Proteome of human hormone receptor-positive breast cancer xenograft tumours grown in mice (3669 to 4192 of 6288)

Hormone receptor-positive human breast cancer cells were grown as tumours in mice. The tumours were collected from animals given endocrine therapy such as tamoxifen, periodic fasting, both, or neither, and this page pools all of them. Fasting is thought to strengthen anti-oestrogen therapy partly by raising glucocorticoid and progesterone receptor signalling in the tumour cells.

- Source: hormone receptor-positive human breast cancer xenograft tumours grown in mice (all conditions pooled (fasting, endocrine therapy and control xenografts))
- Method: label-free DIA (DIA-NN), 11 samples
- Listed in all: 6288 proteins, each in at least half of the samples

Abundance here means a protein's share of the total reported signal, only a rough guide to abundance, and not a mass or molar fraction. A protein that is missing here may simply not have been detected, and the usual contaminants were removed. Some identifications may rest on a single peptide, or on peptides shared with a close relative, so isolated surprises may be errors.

| gene | accession | share (ppm) | detected in |
| --- | --- | --- | --- |
| CSNK1D | P48730 | 18 | 11/11 |
| CNOT9 | Q92600 | 18 | 11/11 |
| LYPLAL1 | Q5VWZ2 | 18 | 11/11 |
| MRTFB | Q9ULH7 | 18 | 11/11 |
| SMAD3 | P84022 | 18 | 11/11 |
| USP36 | Q9P275 | 18 | 11/11 |
| APOOL | Q6UXV4 | 18 | 11/11 |
| RAB11FIP1 | Q6WKZ4 | 18 | 11/11 |
| DLGAP4 | Q9Y2H0 | 18 | 11/11 |
| AARSD1 | Q9BTE6 | 18 | 11/11 |
| CCNK | O75909 | 18 | 11/11 |
| AUH | Q13825 | 18 | 11/11 |
| RHOT1 | Q8IXI2 | 18 | 11/11 |
| MCFD2 | Q8NI22 | 18 | 11/11 |
| AP3M1 | Q9Y2T2 | 18 | 11/11 |
| SIPA1L1 | O43166 | 18 | 11/11 |
| FOXK2 | Q01167 | 18 | 11/11 |
| PEX16 | Q9Y5Y5 | 18 | 11/11 |
| AHCTF1 | Q8WYP5 | 18 | 11/11 |
| UBE2E1/UBE2E2 | P51965 | 18 | 11/11 |
| UBE2C | O00762 | 18 | 11/11 |
| EPX | P11678 | 18 | 10/11 |
| SEPTIN5 | Q99719 | 18 | 11/11 |
| BSPRY | Q5W0U4 | 18 | 11/11 |
| PRP4K | Q13523 | 18 | 11/11 |
| FDX1 | P10109 | 18 | 11/11 |
| RECQL5 | O94762 | 18 | 11/11 |
| GDAP1 | Q8TB36 | 18 | 11/11 |
| CUEDC1 | Q9NWM3 | 18 | 10/11 |
| C2orf49 | Q9BVC5 | 18 | 11/11 |
| PTPN12 | Q05209 | 18 | 11/11 |
| SIGLEC1 | Q9BZZ2 | 18 | 11/11 |
| ERBB2 | P04626 | 18 | 11/11 |
| NR2C2AP | Q86WQ0 | 18 | 11/11 |
| IGHV6-1 | A0A0B4J1U7 | 18 | 10/11 |
| PWP2 | Q15269 | 18 | 11/11 |
| RNASEH2C | Q8TDP1 | 18 | 11/11 |
| PPP1R21 | Q6ZMI0 | 18 | 11/11 |
| GALNT7 | Q86SF2 | 18 | 11/11 |
| TRIM56 | Q9BRZ2 | 18 | 11/11 |
| DDX51 | Q8N8A6 | 18 | 11/11 |
| CNOT2 | Q9NZN8 | 18 | 11/11 |
| KRAS | P01116 | 18 | 11/11 |
| ZNF280C | Q8ND82 | 18 | 11/11 |
| MEAF6 | Q9HAF1 | 18 | 11/11 |
| TAGLN3 | Q9UI15 | 18 | 11/11 |
| KIAA2013 | Q8IYS2 | 18 | 11/11 |
| TRAF2 | Q12933 | 18 | 11/11 |
| EIF4ENIF1 | Q9NRA8 | 18 | 11/11 |
| TFEB | P19484 | 18 | 10/11 |
| FHL3 | Q13643 | 18 | 11/11 |
| QTRT2 | Q9H974 | 18 | 11/11 |
| PDPR | Q8NCN5 | 18 | 11/11 |
| CUX2/CUX1 | O14529 | 18 | 11/11 |
| MED18 | Q9BUE0 | 18 | 11/11 |
| STXBP3 | O00186 | 18 | 11/11 |
| PLEKHO2 | Q8TD55 | 18 | 11/11 |
| AARS2 | Q5JTZ9 | 18 | 11/11 |
| TMUB1 | Q9BVT8 | 18 | 11/11 |
| STK24 | Q9Y6E0 | 18 | 11/11 |
| RTCA | O00442 | 18 | 11/11 |
| ZFAND1 | Q8TCF1 | 18 | 11/11 |
| PLPP6 | Q8IY26 | 17 | 11/11 |
| PCIF1 | Q9H4Z3 | 17 | 11/11 |
| EHBP1L1 | Q8N3D4 | 17 | 11/11 |
| WAPL | Q7Z5K2 | 17 | 11/11 |
| ARRDC1 | Q8N5I2 | 17 | 11/11 |
| ARAP1 | Q96P48 | 17 | 11/11 |
| WIPF1 | O43516 | 17 | 11/11 |
| RAB27B | O00194 | 17 | 11/11 |
| XPC | Q01831 | 17 | 11/11 |
| BIN1/BIN2 | O00499 | 17 | 11/11 |
| MRPL27 | Q9P0M9 | 17 | 11/11 |
| SBNO1 | A3KN83 | 17 | 11/11 |
| SPC24 | Q8NBT2 | 17 | 11/11 |
| EEF1E1 | O43324 | 17 | 11/11 |
| PPP1R9B | Q96SB3 | 17 | 11/11 |
| ARFGAP3 | Q9NP61 | 17 | 11/11 |
| ABCD3 | P28288 | 17 | 11/11 |
| TAF9 | Q16594 | 17 | 11/11 |
| MMS19 | Q96T76 | 17 | 11/11 |
| CLP1 | Q92989 | 17 | 11/11 |
| SLC5A6 | Q9Y289 | 17 | 11/11 |
| HINT3 | Q9NQE9 | 17 | 11/11 |
| ARID2 | Q68CP9 | 17 | 11/11 |
| URM1 | Q9BTM9 | 17 | 11/11 |
| ATG2B | Q96BY7 | 17 | 11/11 |
| SMAP2 | Q8WU79 | 17 | 11/11 |
| SDC4 | P31431 | 17 | 11/11 |
| NID2 | Q14112 | 17 | 11/11 |
| LANCL2 | Q9NS86 | 17 | 11/11 |
| INPP5D | Q92835 | 17 | 11/11 |
| ASH2L | Q9UBL3 | 17 | 11/11 |
| SPRYD4 | Q8WW59 | 17 | 11/11 |
| BAIAP2 | Q9UQB8 | 17 | 11/11 |
| UQCC2 | Q9BRT2 | 17 | 11/11 |
| STC2 | O76061 | 17 | 10/11 |
| MYO1E | Q12965 | 17 | 11/11 |
| EEF1AKMT4 | P0DPD7 | 17 | 11/11 |
| FN3KRP | Q9HA64 | 17 | 11/11 |
| CDC42EP4 | Q9H3Q1 | 17 | 11/11 |
| SLX9 | Q9NSI2 | 17 | 11/11 |
| MX2 | P20592 | 17 | 11/11 |
| FN3K | Q9H479 | 17 | 11/11 |
| PRRC2B | Q5JSZ5 | 17 | 11/11 |
| NFIC | P08651 | 17 | 11/11 |
| MFF | Q9GZY8 | 17 | 11/11 |
| MAZ | P56270 | 17 | 11/11 |
| TBC1D5 | Q92609 | 17 | 11/11 |
| SOD2 | P04179 | 17 | 11/11 |
| WIPF2 | Q8TF74 | 17 | 11/11 |
| AGO1 | Q9UL18 | 17 | 11/11 |
| RRP8 | O43159 | 17 | 11/11 |
| SCRN3 | Q0VDG4 | 17 | 11/11 |
| METTL3 | Q86U44 | 17 | 11/11 |
| TMEM9 | Q9P0T7 | 17 | 11/11 |
| TACC1 | O75410 | 17 | 11/11 |
| SZRD1 | Q7Z422 | 17 | 11/11 |
| PPFIBP1 | Q86W92 | 17 | 11/11 |
| TRIOBP | Q9H2D6 | 17 | 11/11 |
| SRP19 | P09132 | 17 | 11/11 |
| FHOD1 | Q9Y613 | 17 | 11/11 |
| HMCES | Q96FZ2 | 17 | 11/11 |
| NSMCE3 | Q96MG7 | 17 | 11/11 |
| SRGAP2 | O75044 | 17 | 11/11 |
| GMEB2 | Q9UKD1 | 17 | 11/11 |
| XPO4 | Q9C0E2 | 17 | 11/11 |
| CDC37L1 | Q7L3B6 | 17 | 11/11 |
| SPINT1 | O43278 | 17 | 11/11 |
| CCDC93 | Q567U6 | 17 | 11/11 |
| MPLKIP | Q8TAP9 | 17 | 11/11 |
| CCDC9 | Q9Y3X0 | 17 | 11/11 |
| KDSR | Q06136 | 17 | 11/11 |
| NOM1 | Q5C9Z4 | 17 | 11/11 |
| FADS2 | O95864 | 17 | 11/11 |
| MRPS2 | Q9Y399 | 17 | 11/11 |
| MSL1 | Q68DK7 | 17 | 11/11 |
| ZCCHC17 | Q9NP64 | 17 | 10/11 |
| FLAD1 | Q8NFF5 | 17 | 11/11 |
| PNISR | Q8TF01 | 17 | 11/11 |
| SDAD1 | Q9NVU7 | 17 | 11/11 |
| POLR2H | P52434 | 17 | 11/11 |
| SCARB1 | Q8WTV0 | 17 | 11/11 |
| BRD2 | P25440 | 17 | 11/11 |
| CCZ1B/CCZ1 | P86790 | 17 | 11/11 |
| HBS1L | Q9Y450 | 17 | 11/11 |
| ALAD | P13716 | 17 | 11/11 |
| MRPS35 | P82673 | 17 | 11/11 |
| MRPL40 | Q9NQ50 | 17 | 11/11 |
| SMG9 | Q9H0W8 | 17 | 11/11 |
| TTC9C | Q8N5M4 | 17 | 11/11 |
| RAB6B | Q9NRW1 | 17 | 11/11 |
| IGFBP3 | P17936 | 17 | 11/11 |
| YIPF3 | Q9GZM5 | 17 | 11/11 |
| DAP3 | P51398 | 17 | 11/11 |
| GNL3L | Q9NVN8 | 17 | 11/11 |
| WDR55 | Q9H6Y2 | 17 | 11/11 |
| EPHB4/EPHA4 | P54760 | 17 | 11/11 |
| SYMPK | Q92797 | 17 | 11/11 |
| RPF1 | Q9H9Y2 | 17 | 11/11 |
| SMAP1 | Q8IYB5 | 17 | 11/11 |
| POLA2 | Q14181 | 17 | 11/11 |
| MRPS31 | Q92665 | 17 | 11/11 |
| CBX4 | O00257 | 17 | 11/11 |
| ADSS1 | Q8N142 | 17 | 11/11 |
| RTN4IP1 | Q8WWV3 | 17 | 11/11 |
| EHD2 | Q9NZN4 | 17 | 11/11 |
| NCAPG | Q9BPX3 | 17 | 11/11 |
| CASP6 | P55212 | 17 | 11/11 |
| EIF4E2 | O60573 | 17 | 11/11 |
| LYRM2 | Q9NU23 | 17 | 11/11 |
| GTF2B | Q00403 | 17 | 11/11 |
| SLC4A2 | P04920 | 17 | 11/11 |
| PRORP | O15091 | 17 | 11/11 |
| RABGGTB | P53611 | 17 | 11/11 |
| UNK | Q9C0B0 | 17 | 11/11 |
| DHX37 | Q8IY37 | 16 | 11/11 |
| SENP3 | Q9H4L4 | 16 | 11/11 |
| MAN2B1 | O00754 | 16 | 11/11 |
| TXNIP | Q9H3M7 | 16 | 11/11 |
| UBE2H | P62256 | 16 | 11/11 |
| PTK2 | Q05397 | 16 | 11/11 |
| MRPL52 | Q86TS9 | 16 | 10/11 |
| ACAD8 | Q9UKU7 | 16 | 11/11 |
| CEP131 | Q9UPN4 | 16 | 11/11 |
| BRD7 | Q9NPI1 | 16 | 11/11 |
| COL3A1 | P02461 | 16 | 11/11 |
| B2M | P61769 | 16 | 11/11 |
| MRPL58 | Q14197 | 16 | 11/11 |
| MARCHF5 | Q9NX47 | 16 | 11/11 |
| EIPR1 | Q53HC9 | 16 | 11/11 |
| TM9SF1 | O15321 | 16 | 11/11 |
| MEAK7 | Q6P9B6 | 16 | 11/11 |
| UBAP2 | Q5T6F2 | 16 | 11/11 |
| LYN | P07948 | 16 | 11/11 |
| POP4 | O95707 | 16 | 11/11 |
| STX3 | Q13277 | 16 | 11/11 |
| AGAP3 | Q96P47 | 16 | 11/11 |
| POP7 | O75817 | 16 | 11/11 |
| GSTM1 | P09488 | 16 | 11/11 |
| TMCO1 | Q9UM00 | 16 | 11/11 |
| MGAT2 | Q10469 | 16 | 11/11 |
| SUGP1 | Q8IWZ8 | 16 | 11/11 |
| TPRKB | Q9Y3C4 | 16 | 11/11 |
| NFKB2 | Q00653 | 16 | 11/11 |
| TMEM245 | Q9H330 | 16 | 11/11 |
| RBM33 | Q96EV2 | 16 | 11/11 |
| ARPP19 | P56211 | 16 | 11/11 |
| BCR/ABR | P11274 | 16 | 11/11 |
| CDC42BPA/CDC42BPB | Q5VT25 | 16 | 11/11 |
| DOHH | Q9BU89 | 16 | 11/11 |
| ZNF385A | Q96PM9 | 16 | 11/11 |
| RAB9A | P51151 | 16 | 11/11 |
| PRPF39 | Q86UA1 | 16 | 11/11 |
| AFM | P43652 | 16 | 9/11 |
| RACGAP1 | Q9H0H5 | 16 | 11/11 |
| BORCS7 | Q96B45 | 16 | 11/11 |
| TUBB2B | Q9BVA1 | 16 | 11/11 |
| TOR1A | O14656 | 16 | 11/11 |
| IRAK1 | P51617 | 16 | 11/11 |
| DPT | Q07507 | 16 | 8/11 |
| ADAM10 | O14672 | 16 | 11/11 |
| TSC22D2 | O75157 | 16 | 11/11 |
| STAU2 | Q9NUL3 | 16 | 11/11 |
| CDC42SE2 | Q9NRR3 | 16 | 11/11 |
| BOK | Q9UMX3 | 16 | 11/11 |
| EMC3 | Q9P0I2 | 16 | 11/11 |
| RIPK1 | Q13546 | 16 | 11/11 |
| NAA30 | Q147X3 | 16 | 11/11 |
| IBA57 | Q5T440 | 16 | 11/11 |
| PNKD | Q8N490 | 16 | 11/11 |
| COA7 | Q96BR5 | 16 | 11/11 |
| USP48 | Q86UV5 | 16 | 11/11 |
| ZNF512 | Q96ME7 | 16 | 11/11 |
| KIAA1143 | Q96AT1 | 16 | 11/11 |
| MAOA | P21397 | 16 | 11/11 |
| DPCD | Q9BVM2 | 16 | 11/11 |
| C1orf174 | Q8IYL3 | 16 | 11/11 |
| SIRT5 | Q9NXA8 | 16 | 11/11 |
| PVALB | P20472 | 16 | 10/11 |
| TGOLN2 | O43493 | 16 | 11/11 |
| HMGN3 | Q15651 | 16 | 11/11 |
| PHF14 | O94880 | 16 | 11/11 |
| GALK2 | Q01415 | 16 | 11/11 |
| EAPP | Q56P03 | 16 | 11/11 |
| MRRF | Q96E11 | 16 | 11/11 |
| DHCR24 | Q15392 | 16 | 11/11 |
| UHRF2 | Q96PU4 | 16 | 11/11 |
| DDA1 | Q9BW61 | 16 | 11/11 |
| NEK7 | Q8TDX7 | 16 | 11/11 |
| UBE2L6 | O14933 | 16 | 11/11 |
| AASDHPPT | Q9NRN7 | 16 | 11/11 |
| RALBP1 | Q15311 | 16 | 11/11 |
| SDE2 | Q6IQ49 | 16 | 11/11 |
| GIGYF2 | Q6Y7W6 | 16 | 11/11 |
| CCDC137 | Q6PK04 | 16 | 11/11 |
| TPRN | Q4KMQ1 | 16 | 11/11 |
| MED4 | Q9NPJ6 | 16 | 11/11 |
| ATF7 | P17544 | 16 | 11/11 |
| PRUNE1 | Q86TP1 | 16 | 11/11 |
| FCHO2 | Q0JRZ9 | 16 | 11/11 |
| PHIP | Q8WWQ0 | 16 | 11/11 |
| SRXN1 | Q9BYN0 | 16 | 11/11 |
| NDUFB6 | O95139 | 16 | 11/11 |
| PKP2 | Q99959 | 16 | 11/11 |
| MAP2K4 | P45985 | 16 | 11/11 |
| WDR11 | Q9BZH6 | 16 | 11/11 |
| CHORDC1 | Q9UHD1 | 16 | 11/11 |
| SMIM20 | Q8N5G0 | 16 | 11/11 |
| CBL | P22681 | 15 | 11/11 |
| CXXC1 | Q9P0U4 | 15 | 11/11 |
| HTT | P42858 | 15 | 11/11 |
| KIF1C/KIF1B/KIF1A | O43896 | 15 | 11/11 |
| GCHFR | P30047 | 15 | 11/11 |
| RSL24D1 | Q9UHA3 | 15 | 11/11 |
| NUDT12 | Q9BQG2 | 15 | 11/11 |
| GDAP2 | Q9NXN4 | 15 | 11/11 |
| CCDC117 | Q8IWD4 | 15 | 11/11 |
| IFI35 | P80217 | 15 | 11/11 |
| DYRK1A | Q13627 | 15 | 11/11 |
| PTTG1IP | P53801 | 15 | 11/11 |
| ELOVL1 | Q9BW60 | 15 | 11/11 |
| TAOK1/TAOK3 | Q7L7X3 | 15 | 11/11 |
| DDX10 | Q13206 | 15 | 11/11 |
| MTSS2 | Q765P7 | 15 | 11/11 |
| PPP1R18 | Q6NYC8 | 15 | 11/11 |
| TAF4 | O00268 | 15 | 11/11 |
| PUDP | Q08623 | 15 | 11/11 |
| ZC3H18 | Q86VM9 | 15 | 11/11 |
| CCDC43 | Q96MW1 | 15 | 11/11 |
| SPG21 | Q9NZD8 | 15 | 11/11 |
| UGGT2/UGGT1 | Q9NYU1 | 15 | 11/11 |
| EDC3 | Q96F86 | 15 | 11/11 |
| CACNA1E | Q15878 | 15 | 11/11 |
| NSMCE2 | Q96MF7 | 15 | 11/11 |
| NEDD4L | Q96PU5 | 15 | 11/11 |
| KIF21A | Q7Z4S6 | 15 | 11/11 |
| GATD1 | Q8NB37 | 15 | 11/11 |
| PDE6D | O43924 | 15 | 11/11 |
| UBE2E2 | Q96LR5 | 15 | 11/11 |
| RFX1 | P22670 | 15 | 11/11 |
| UCKL1 | Q9NWZ5 | 15 | 11/11 |
| PSMB8 | P28062 | 15 | 11/11 |
| TMED8 | Q6PL24 | 15 | 11/11 |
| GCC1 | Q96CN9 | 15 | 11/11 |
| NOB1 | Q9ULX3 | 15 | 11/11 |
| TRPS1 | Q9UHF7 | 15 | 11/11 |
| ABHD10 | Q9NUJ1 | 15 | 11/11 |
| ATP2B4 | P23634 | 15 | 11/11 |
| DCK | P27707 | 15 | 11/11 |
| QRICH1 | Q2TAL8 | 15 | 11/11 |
| ZNF622 | Q969S3 | 15 | 11/11 |
| AP1G2 | O75843 | 15 | 11/11 |
| TYMS | P04818 | 15 | 11/11 |
| DNAAF10 | Q96MX6 | 15 | 11/11 |
| MTFR1L | Q9H019 | 15 | 11/11 |
| RASAL1 | O95294 | 15 | 11/11 |
| PBX1 | P40424 | 15 | 11/11 |
| MBTD1 | Q05BQ5 | 15 | 11/11 |
| MLPH | Q9BV36 | 15 | 11/11 |
| TRIM65 | Q6PJ69 | 15 | 11/11 |
| MINPP1 | Q9UNW1 | 15 | 11/11 |
| STK3 | Q13188 | 15 | 11/11 |
| PKN1 | Q16512 | 15 | 11/11 |
| EIF2B5 | Q13144 | 15 | 11/11 |
| COMMD3 | Q9UBI1 | 15 | 11/11 |
| PHKB | Q93100 | 15 | 11/11 |
| KAT7 | O95251 | 15 | 11/11 |
| CASKIN2 | Q8WXE0 | 15 | 11/11 |
| FASTKD5 | Q7L8L6 | 15 | 11/11 |
| OBSL1 | O75147 | 15 | 11/11 |
| CCNT1 | O60563 | 15 | 11/11 |
| COMMD6 | Q7Z4G1 | 15 | 11/11 |
| RPP25L | Q8N5L8 | 15 | 11/11 |
| RAI1 | Q7Z5J4 | 15 | 11/11 |
| TMEM120A | Q9BXJ8 | 15 | 11/11 |
| STRN4 | Q9NRL3 | 15 | 11/11 |
| IGSF1 | Q8N6C5 | 15 | 11/11 |
| TIMM29 | Q9BSF4 | 15 | 11/11 |
| TRAPPC6B | Q86SZ2 | 15 | 11/11 |
| GOSR1 | O95249 | 15 | 11/11 |
| MED22 | Q15528 | 15 | 11/11 |
| SDCBP | O00560 | 15 | 11/11 |
| CHAMP1 | Q96JM3 | 15 | 11/11 |
| ACSL1 | P33121 | 15 | 11/11 |
| ANKRD24 | Q8TF21 | 15 | 11/11 |
| OXSM | Q9NWU1 | 15 | 11/11 |
| TMEM123 | Q8N131 | 15 | 11/11 |
| NAA35 | Q5VZE5 | 15 | 11/11 |
| CPD | O75976 | 15 | 11/11 |
| TMEM258 | P61165 | 15 | 11/11 |
| MFAP5 | Q13361 | 15 | 11/11 |
| ANO10 | Q9NW15 | 15 | 11/11 |
| ATPAF1 | Q5TC12 | 15 | 11/11 |
| GALNT4 | Q8N4A0 | 15 | 11/11 |
| SRBD1 | Q8N5C6 | 15 | 11/11 |
| STK4 | Q13043 | 15 | 11/11 |
| LRRC20 | Q8TCA0 | 15 | 11/11 |
| SPATA20 | Q8TB22 | 15 | 11/11 |
| ABR | Q12979 | 15 | 11/11 |
| AIF1L | Q9BQI0 | 15 | 11/11 |
| ELMO3 | Q96BJ8 | 15 | 11/11 |
| PLXNB2 | O15031 | 15 | 11/11 |
| GBF1 | Q92538 | 15 | 11/11 |
| PPM1D | O15297 | 15 | 11/11 |
| ESF1 | Q9H501 | 15 | 11/11 |
| CD44 | P16070 | 15 | 11/11 |
| TBL1X/TBL1XR1 | O60907 | 15 | 11/11 |
| MTMR2/CGN | Q13614 | 15 | 11/11 |
| PRKRIP1 | Q9H875 | 15 | 11/11 |
| NUDCD3 | Q8IVD9 | 15 | 11/11 |
| YARS2 | Q9Y2Z4 | 15 | 11/11 |
| THOC6 | Q86W42 | 14 | 11/11 |
| POLR1E | Q9GZS1 | 14 | 11/11 |
| SCAMP1 | O15126 | 14 | 11/11 |
| FAAH | O00519 | 14 | 11/11 |
| PPP4R1 | Q8TF05 | 14 | 11/11 |
| SRFBP1 | Q8NEF9 | 14 | 11/11 |
| EXOSC7 | Q15024 | 14 | 11/11 |
| CMPK2 | Q5EBM0 | 14 | 11/11 |
| ACBD6 | Q9BR61 | 14 | 11/11 |
| STAT2 | P52630 | 14 | 11/11 |
| DMAC2 | Q9NW81 | 14 | 11/11 |
| EHMT2 | Q96KQ7 | 14 | 11/11 |
| TAF6L | Q9Y6J9 | 14 | 11/11 |
| ACSS3 | Q9H6R3 | 14 | 11/11 |
| NSMCE1 | Q8WV22 | 14 | 11/11 |
| GTF2F2 | P13984 | 14 | 11/11 |
| OSBPL2 | Q9H1P3 | 14 | 11/11 |
| KYAT3 | Q6YP21 | 14 | 11/11 |
| SURF2 | Q15527 | 14 | 11/11 |
| GPT2 | Q8TD30 | 14 | 11/11 |
| CEP41 | Q9BYV8 | 14 | 11/11 |
| MLLT1 | Q03111 | 14 | 11/11 |
| ITPR2/ITPR3 | Q14571 | 14 | 11/11 |
| TPMT | P51580 | 14 | 11/11 |
| TACC3 | Q9Y6A5 | 14 | 11/11 |
| CTSA | P10619 | 14 | 11/11 |
| KIF20A | O95235 | 14 | 11/11 |
| PGR | P06401 | 14 | 11/11 |
| IRF2BP2 | Q7Z5L9 | 14 | 11/11 |
| MAP1S | Q66K74 | 14 | 11/11 |
| SETMAR | Q53H47 | 14 | 11/11 |
| MPC1 | Q9Y5U8 | 14 | 11/11 |
| GCC2 | Q8IWJ2 | 14 | 11/11 |
| CYBB | P04839 | 14 | 11/11 |
| MROH1 | Q8NDA8 | 14 | 11/11 |
| UFSP2 | Q9NUQ7 | 14 | 11/11 |
| KMT2A | Q03164 | 14 | 11/11 |
| BIRC6 | Q9NR09 | 14 | 11/11 |
| ARL2BP | Q9Y2Y0 | 14 | 11/11 |
| PHF23 | Q9BUL5 | 14 | 11/11 |
| FDFT1 | P37268 | 14 | 11/11 |
| ERLEC1 | Q96DZ1 | 14 | 11/11 |
| ATP2C1 | P98194 | 14 | 11/11 |
| MRPL51 | Q4U2R6 | 14 | 11/11 |
| STK38 | Q15208 | 14 | 11/11 |
| PAK1IP1 | Q9NWT1 | 14 | 11/11 |
| BCL10 | O95999 | 14 | 11/11 |
| PTGFRN | Q9P2B2 | 14 | 11/11 |
| SMCHD1 | A6NHR9 | 14 | 11/11 |
| MAPRE2/MAPRE1 | Q15555 | 14 | 11/11 |
| VPS52 | Q8N1B4 | 14 | 11/11 |
| NCOA3 | Q9Y6Q9 | 14 | 11/11 |
| WAC | Q9BTA9 | 14 | 11/11 |
| FOXP4 | Q8IVH2 | 14 | 11/11 |
| ATF1 | P18846 | 14 | 11/11 |
| INTS5 | Q6P9B9 | 14 | 11/11 |
| PRKD2 | Q9BZL6 | 14 | 11/11 |
| RNASET2 | O00584 | 14 | 11/11 |
| TPX2 | Q9ULW0 | 14 | 11/11 |
| ZZEF1 | O43149 | 14 | 11/11 |
| PTPMT1 | Q8WUK0 | 14 | 11/11 |
| TUBGCP2 | Q9BSJ2 | 14 | 11/11 |
| ZNF703 | Q9H7S9 | 14 | 11/11 |
| ERCC3 | P19447 | 14 | 11/11 |
| GLTP | Q9NZD2 | 14 | 11/11 |
| TFB2M | Q9H5Q4 | 14 | 11/11 |
| SKIC2 | Q15477 | 14 | 11/11 |
| CEBPB | P17676 | 14 | 11/11 |
| NRP1 | O14786 | 14 | 11/11 |
| FAM8A1 | Q9UBU6 | 14 | 11/11 |
| NIPBL | Q6KC79 | 14 | 11/11 |
| TNS2/TNS3/TNS1 | Q63HR2 | 14 | 11/11 |
| NUDT16L1 | Q9BRJ7 | 14 | 11/11 |
| CIZ1 | Q9ULV3 | 14 | 11/11 |
| PABPC4L/PABPC4 | P0CB38 | 14 | 11/11 |
| NVL | O15381 | 14 | 11/11 |
| PLGRKT | Q9HBL7 | 14 | 11/11 |
| TSC22D4 | Q9Y3Q8 | 14 | 11/11 |
| AHCYL2 | Q96HN2 | 14 | 11/11 |
| PKIG | Q9Y2B9 | 14 | 11/11 |
| MKRN2 | Q9H000 | 14 | 11/11 |
| DNAJC11 | Q9NVH1 | 14 | 11/11 |
| RIF1 | Q5UIP0 | 14 | 11/11 |
| PKP4 | Q99569 | 14 | 11/11 |
| ZNF316 | A6NFI3 | 14 | 11/11 |
| TIMELESS | Q9UNS1 | 14 | 11/11 |
| CCDC50 | Q8IVM0 | 14 | 11/11 |
| NUP160 | Q12769 | 14 | 11/11 |
| COLEC12 | Q5KU26 | 14 | 11/11 |
| GNE | Q9Y223 | 14 | 11/11 |
| MED21 | Q13503 | 14 | 11/11 |
| NUP43 | Q8NFH3 | 14 | 11/11 |
| WDR26 | Q9H7D7 | 14 | 11/11 |
| ARMC10 | Q8N2F6 | 14 | 11/11 |
| PM20D2 | Q8IYS1 | 14 | 11/11 |
| AURKB | Q96GD4 | 14 | 11/11 |
| GBP2 | P32456 | 14 | 11/11 |
| SCAF1 | Q9H7N4 | 14 | 11/11 |
| SELENOO | Q9BVL4 | 14 | 11/11 |
| ARFGEF2/ARFGEF1 | Q9Y6D5 | 14 | 11/11 |
| AKAP17A | Q02040 | 14 | 11/11 |
| LZTFL1 | Q9NQ48 | 14 | 11/11 |
| CMC2 | Q9NRP2 | 14 | 11/11 |
| GSE1 | Q14687 | 14 | 11/11 |
| MRPL30 | Q8TCC3 | 14 | 11/11 |
| TXLNG | Q9NUQ3 | 14 | 11/11 |
| GSTT1 | P30711 | 14 | 11/11 |
| TIMM8A | O60220 | 13 | 10/11 |
| MREG | Q8N565 | 13 | 10/11 |
| LAGE3 | Q14657 | 13 | 11/11 |
| DCAF5 | Q96JK2 | 13 | 11/11 |
| NKAP | Q8N5F7 | 13 | 11/11 |
| SRPK1 | Q96SB4 | 13 | 11/11 |
| ZNF787 | Q6DD87 | 13 | 11/11 |
| NIPSNAP3A | Q9UFN0 | 13 | 11/11 |
| DTNBP1 | Q96EV8 | 13 | 11/11 |
| MPRIP | Q6WCQ1 | 13 | 11/11 |
| SFT2D2 | O95562 | 13 | 11/11 |
| PALS1 | Q8N3R9 | 13 | 11/11 |
| DDX49 | Q9Y6V7 | 13 | 11/11 |
| EXOSC9 | Q06265 | 13 | 11/11 |
| CMC4 | P56277 | 13 | 11/11 |
| CNOT8 | Q9UFF9 | 13 | 11/11 |
| CTU2 | Q2VPK5 | 13 | 11/11 |
| RAB3IL1 | Q8TBN0 | 13 | 11/11 |
| PITHD1 | Q9GZP4 | 13 | 11/11 |
| NEDD4 | P46934 | 13 | 11/11 |
| ABI3 | Q9P2A4 | 13 | 11/11 |
| HPDL | Q96IR7 | 13 | 11/11 |
| BNIP3L | O60238 | 13 | 11/11 |
| PRIM1 | P49642 | 13 | 11/11 |
| MAPKAPK5 | Q8IW41 | 13 | 11/11 |
| IFIH1 | Q9BYX4 | 13 | 11/11 |
| CNOT11 | Q9UKZ1 | 13 | 11/11 |
| PCID2 | Q5JVF3 | 13 | 11/11 |
| CNPY4 | Q8N129 | 13 | 11/11 |
| CSPG4 | Q6UVK1 | 13 | 11/11 |
| GLUD2 | P49448 | 13 | 11/11 |
| BAIAP2L1 | Q9UHR4 | 13 | 11/11 |
| TTN | Q8WZ42 | 13 | 11/11 |
| FNBP1 | Q96RU3 | 13 | 11/11 |
| SPEN | Q96T58 | 13 | 11/11 |
| ISG20 | Q96AZ6 | 13 | 11/11 |
| KNOP1 | Q1ED39 | 13 | 11/11 |
| PRR15 | Q8IV56 | 13 | 9/11 |
| WARS2 | Q9UGM6 | 13 | 11/11 |
| TNS1 | Q9HBL0 | 13 | 11/11 |
| JMJD6 | Q6NYC1 | 13 | 11/11 |
| UTP25 | Q68CQ4 | 13 | 11/11 |
| CAP2 | P40123 | 13 | 11/11 |
| HDAC3 | O15379 | 13 | 11/11 |
| SIAE | Q9HAT2 | 13 | 11/11 |